## Neurospora crassa cyt-1 Cytochrome c1, heme protein, mitochondrial

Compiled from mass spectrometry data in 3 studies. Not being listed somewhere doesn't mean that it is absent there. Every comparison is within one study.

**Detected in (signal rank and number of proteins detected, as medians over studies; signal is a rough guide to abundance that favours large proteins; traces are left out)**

- cultured cells [rank 350 of 3200 (2 studies, 310 to 390)]
- mycelium [rank 630 of 3600 (1 study)]
- conidia [rank 640 of 3600 (1 study)]